# SH3 domain containing GRB2 like, endophilin B2 (SH3GLB2), Chlorocebus sabaeus [A0A0D9RPU5]

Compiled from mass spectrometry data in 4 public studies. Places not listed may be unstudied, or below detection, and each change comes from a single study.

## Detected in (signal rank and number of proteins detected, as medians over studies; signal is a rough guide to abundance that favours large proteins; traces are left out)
* COS-7 cells; #1800 of 7900 (1 study)
* Vero E6 cells; #1600 of 5100 (2 studies, 980 to 2200)
* Vero E6 cells (Chlorocebus sabaeus with Severe acute respiratory syndrome coronavirus 2); #1900 of 4400 (3 studies, 880 to 2300)